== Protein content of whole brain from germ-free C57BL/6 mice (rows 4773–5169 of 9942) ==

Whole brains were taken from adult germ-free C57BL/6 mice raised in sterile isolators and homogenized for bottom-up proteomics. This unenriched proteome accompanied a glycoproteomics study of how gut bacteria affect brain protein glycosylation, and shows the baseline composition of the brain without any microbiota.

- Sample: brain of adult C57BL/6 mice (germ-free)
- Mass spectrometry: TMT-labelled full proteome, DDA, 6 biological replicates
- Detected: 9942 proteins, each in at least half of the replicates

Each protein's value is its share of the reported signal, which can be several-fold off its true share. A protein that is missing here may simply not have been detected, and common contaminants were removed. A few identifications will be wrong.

Galk2: 19 ppm; Prrc1: 19 ppm; Bola2: 19 ppm; Gabrb1: 19 ppm; Chn2: 19 ppm; Mon1a: 19 ppm; Rprd1a: 19 ppm; F8a1: 19 ppm; Agps: 19 ppm; Lsm2: 19 ppm; Adam17: 19 ppm; Mrps33: 19 ppm; Unc45a: 19 ppm; Gpatch8: 19 ppm; Cdh7: 19 ppm; Extl3: 19 ppm; Cdip1: 19 ppm; Clcn7: 19 ppm; Arhgef4: 19 ppm; Nat8l: 19 ppm; Anxa1: 19 ppm; Kcnb2: 19 ppm; Amigo1: 19 ppm; Ptpn6: 19 ppm; Capg: 19 ppm; Rmnd1: 19 ppm; Zmym4: 19 ppm; Pex14: 19 ppm; Nudt18: 19 ppm; Kifc2: 19 ppm.
Hcn4: 19 ppm; Galm: 18 ppm; Smad2: 18 ppm; Ptpn12: 18 ppm; Acad10: 18 ppm; Prickle1: 18 ppm; Impdh1: 18 ppm; Evi2a: 18 ppm; Lyrm7: 18 ppm; Rbm4: 18 ppm; Itga7: 18 ppm; Mrpl43: 18 ppm; Abcg2: 18 ppm; Itgb3: 18 ppm; Ip6k1: 18 ppm; Naa30: 18 ppm; Dpcd: 18 ppm; Pcna: 18 ppm; Ddrgk1: 18 ppm; Pde5a: 18 ppm; Khdrbs2: 18 ppm; Retreg2: 18 ppm; Ccp110: 18 ppm; Smarcc1: 18 ppm; Rab33a: 18 ppm; Csmd3: 18 ppm; Emd: 18 ppm; Kat7: 18 ppm; Ctsa: 18 ppm; Crnkl1: 18 ppm.
Ttc12: 18 ppm; Gbp2: 18 ppm; Lonrf2: 18 ppm; Slc25a24: 18 ppm; Afap1l2: 18 ppm; Islr2: 18 ppm; Prkci: 18 ppm; Bpnt2: 18 ppm; Rpe: 18 ppm; Dixdc1: 18 ppm; Etnk1: 18 ppm; Ift122: 18 ppm; Tspoap1: 18 ppm; Abca9: 18 ppm; Poglut1: 18 ppm; Gusb: 18 ppm; Zhx3: 18 ppm; Rgs3: 18 ppm; Tubgcp4: 18 ppm; Lyn: 18 ppm; Tatdn1: 18 ppm; Luzp2: 18 ppm; Disp2: 18 ppm; Abcc4: 18 ppm; Dcaf11: 18 ppm; Slc38a2: 18 ppm; Ephb6: 18 ppm; Camta1: 18 ppm; Nt5e: 18 ppm; Gtf3c5: 18 ppm.
Mxra7: 18 ppm; Ero1a: 18 ppm; Cd44: 18 ppm; Thumpd3: 18 ppm; Atg5: 18 ppm; Dtnb: 18 ppm; Tle5: 18 ppm; Tmem68: 18 ppm; Sephs2: 18 ppm; Glb1: 18 ppm; Rwdd4: 18 ppm; Nyap1: 18 ppm; Csnk1g2: 18 ppm; Spats2l: 18 ppm; Cbr2: 18 ppm; Eif2ak4: 18 ppm; Rrs1: 18 ppm; Pofut2: 18 ppm; Cfap298: 18 ppm; Myt1l: 18 ppm; Nav3: 18 ppm; Uevld: 18 ppm; Atp11a: 18 ppm; Gns: 18 ppm; Myrip: 18 ppm; Tp53bp2: 18 ppm; Tbr1: 18 ppm; Plxdc1: 18 ppm; Nsdhl: 18 ppm; Hdhd3: 18 ppm.
Nol9: 18 ppm; Dnajc27: 18 ppm; Ptrhd1: 18 ppm; Aldh1a2: 18 ppm; Serpinf2: 18 ppm; Col4a2: 18 ppm; Abcb9: 18 ppm; Mrpl4: 18 ppm; Plbd2: 18 ppm; Fbxo6: 18 ppm; Snupn: 18 ppm; Zmynd11: 18 ppm; Stk4: 18 ppm; Sugp1: 18 ppm; Polr2m: 18 ppm; Arid4b: 18 ppm; Parn: 18 ppm; Ints3: 18 ppm; Nelfb: 18 ppm; Vwf: 18 ppm; Arhgap33: 18 ppm; Spin1: 18 ppm; Psmg1: 18 ppm; Ncor1: 18 ppm; Mapk4: 18 ppm; Mrps31: 18 ppm; B3gat3: 18 ppm; Anapc4: 18 ppm; Sorbs3: 18 ppm; Dipk1b: 18 ppm.
Epha5: 18 ppm; Speer4d: 18 ppm; Maco1: 18 ppm; Mapkapk2: 18 ppm; Tex264: 18 ppm; Wdr41: 18 ppm; Xpo6: 18 ppm; Chrm1: 18 ppm; Clvs2: 18 ppm; Crip1: 18 ppm; Cd59a: 18 ppm; Vma21: 18 ppm; Cox7b: 18 ppm; Slit2: 18 ppm; Ptar1: 18 ppm; Mapkap1: 18 ppm; Fip1l1: 18 ppm; Rigi: 18 ppm; Cyp4f14: 18 ppm; Nelfa: 18 ppm; Pdyn: 18 ppm; Fntb: 18 ppm; Ctdp1: 18 ppm; Dph2: 17 ppm; Fbxo10: 17 ppm; Cpsf2: 17 ppm; Nr2c2: 17 ppm; Apip: 17 ppm; Klhl9: 17 ppm; Ssr4: 17 ppm.
Arhgap27: 17 ppm; Mcc: 17 ppm; Smpdl3a: 17 ppm; Sh3rf1: 17 ppm; Nkiras1: 17 ppm; Cox19: 17 ppm; Zfp91: 17 ppm; Dap: 17 ppm; Zbtb18: 17 ppm; Dcc: 17 ppm; Tmem132d: 17 ppm; Mrps35: 17 ppm; Xrcc6: 17 ppm; Cdk11b: 17 ppm; Clasrp: 17 ppm; Yeats4: 17 ppm; Slc4a2: 17 ppm; Stambpl1: 17 ppm; Surf6: 17 ppm; Ntrk3: 17 ppm; Tnrc6b: 17 ppm; Smim12: 17 ppm; Aldh1l2: 17 ppm; Ttc39b: 17 ppm; Slc14a1: 17 ppm; Eml5: 17 ppm; Paox: 17 ppm; Enc1: 17 ppm; Sorcs3: 17 ppm; Trmt112: 17 ppm.
Scaf11: 17 ppm; Helz: 17 ppm; Acp2: 17 ppm; Kctd4: 17 ppm; Camk1: 17 ppm; Sec24a: 17 ppm; Mfsd6: 17 ppm; Epha6: 17 ppm; Arsb: 17 ppm; Tbc1d7: 17 ppm; Alpl: 17 ppm; Wwc2: 17 ppm; Prag1: 17 ppm; Spryd7: 17 ppm; Naprt: 17 ppm; Dnal4: 17 ppm; Lrfn4: 17 ppm; Cpeb4: 17 ppm; Ddx3y: 17 ppm; Arhgef28: 17 ppm; Rasa2: 17 ppm; Plekhg1: 17 ppm; Naa10: 17 ppm; Pir: 17 ppm; Tmub1: 17 ppm; Kbtbd2: 17 ppm; 2210010C04Rik: 17 ppm; Ctsl: 17 ppm; Hlcs: 17 ppm; Rmnd5a: 17 ppm.
Ube2r2: 17 ppm; Dmac1: 17 ppm; Qtrt1: 17 ppm; Glrx: 17 ppm; Rtn4r: 17 ppm; Ccdc28a: 17 ppm; Cd2bp2: 17 ppm; Tmem132e: 17 ppm; Med1: 17 ppm; Dvl1: 17 ppm; Dym: 17 ppm; Wdr24: 17 ppm; Cep97: 17 ppm; Xpnpep3: 17 ppm; Tlk1: 17 ppm; Lrch1: 17 ppm; Fam185a: 17 ppm; Hk2: 17 ppm; Mrpl40: 17 ppm; Pcmtd1: 17 ppm; Mycbp: 17 ppm; Ptpn2: 17 ppm; Pdcd11: 17 ppm; Lipe: 17 ppm; Brd2: 17 ppm; Trak1: 17 ppm; Mrpl48: 17 ppm; Prom1: 17 ppm; Lamtor2: 17 ppm; Depdc5: 17 ppm.
Hdhd5: 17 ppm; Arl6ip4: 17 ppm; Uqcc1: 17 ppm; Enpp1: 17 ppm; Lrrc14: 17 ppm; Tmeff2: 17 ppm; Commd5: 17 ppm; Lrrc8b: 17 ppm; Ddx24: 17 ppm; Napepld: 17 ppm; Smad4: 17 ppm; Chd5: 17 ppm; Sdhaf4: 17 ppm; Gtf2f1: 17 ppm; Chchd2l: 17 ppm; Znf532: 17 ppm; Wnk3: 17 ppm; Vezt: 17 ppm; Tbc1d22b: 17 ppm; Kcnc1: 17 ppm; Znf598: 17 ppm; Kif1c: 17 ppm; Fgfr3: 17 ppm; Elfn1: 17 ppm; Ddr1: 17 ppm; Azi2: 17 ppm; Foxk2: 17 ppm; Ptpn3: 16 ppm; Cacna1g: 16 ppm; Wdr45b: 16 ppm.
Cep41: 16 ppm; Rab34: 16 ppm; Hm13: 16 ppm; Gpc5: 16 ppm; Gas2l1: 16 ppm; Spata2l: 16 ppm; Stard7: 16 ppm; Ttc27: 16 ppm; Tmem214: 16 ppm; Stk38: 16 ppm; Dchs1: 16 ppm; Q80X32 (UPF0461 protein C5orf24 homolog): 16 ppm; Rai1: 16 ppm; Fndc3a: 16 ppm; Pycard: 16 ppm; Fam234a: 16 ppm; Igsf1: 16 ppm; Isy1: 16 ppm; Anp32b: 16 ppm; Aktip: 16 ppm; Fam107a: 16 ppm; Lrrfip1: 16 ppm; Smad5: 16 ppm; Rap2c: 16 ppm; Irf2bp2: 16 ppm; Rbm28: 16 ppm; Cwf19l1: 16 ppm; Itm2c: 16 ppm; S100a9: 16 ppm; Gosr2: 16 ppm.
Myo5b: 16 ppm; Rit1: 16 ppm; Mterf2: 16 ppm; Ctsf: 16 ppm; Ptpn13: 16 ppm; Bud31: 16 ppm; Timm22: 16 ppm; Dync2i2: 16 ppm; Rnf11: 16 ppm; Dpy19l3: 16 ppm; Thbd: 16 ppm; Aoc3: 16 ppm; Zc3h13: 16 ppm; Dcun1d3: 16 ppm; Fem1b: 16 ppm; Nek7: 16 ppm; Tdp1: 16 ppm; Sfn: 16 ppm; Zfyve19: 16 ppm; Mrpl10: 16 ppm; Ddx27: 16 ppm; Porcn: 16 ppm; Dstyk: 16 ppm; Zbtb20: 16 ppm; Mrpl47: 16 ppm; Heatr3: 16 ppm; Cpeb2: 16 ppm; Tmem43: 16 ppm; Pold1: 16 ppm; Cacnb2: 16 ppm.
Galns: 16 ppm; Rnf112: 16 ppm; Arl6ip6: 16 ppm; Serinc3: 16 ppm; Fam117b: 16 ppm; Gfod1: 16 ppm; Cables2: 16 ppm; Mettl3: 16 ppm; Pcnt: 16 ppm; Mrpl16: 16 ppm; Uaca: 16 ppm; Gtf2b: 16 ppm; Ift56: 16 ppm; Pphln1: 16 ppm; Serpina1e: 16 ppm; Nt5c1a: 16 ppm; Rpa2: 16 ppm; Gtf2a2: 16 ppm; Cyth3: 16 ppm; Tnip1: 16 ppm; Heca: 16 ppm; Anp32e: 16 ppm; Vwa5b1: 16 ppm; Cog6: 16 ppm; Pxk: 16 ppm; Cuta: 16 ppm; Clcn4: 16 ppm; Smndc1: 16 ppm; Gdpgp1: 16 ppm; Ssbp1: 16 ppm.
Svil: 16 ppm; Cggbp1: 16 ppm; Dpy19l1: 16 ppm; Ccdc32: 16 ppm; Nos1ap: 16 ppm; Mt1: 16 ppm; Fkbp9: 16 ppm.